NCKAP1 (NCK associated protein 1), Macaca fascicularis

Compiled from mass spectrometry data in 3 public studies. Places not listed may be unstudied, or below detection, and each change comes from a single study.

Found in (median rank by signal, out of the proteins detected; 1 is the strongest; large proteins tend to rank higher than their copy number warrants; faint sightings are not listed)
- cerebral cortex [no. 300 of 5300 (1 study)]
- spinal cord [no. 550 of 5200 (1 study)]
- liver [no. 2100 of 4300 (1 study)]

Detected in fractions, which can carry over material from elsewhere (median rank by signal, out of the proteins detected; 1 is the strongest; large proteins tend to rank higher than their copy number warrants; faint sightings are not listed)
- cerebral cortex, synaptosomes [no. 920 of 7900 (1 study)]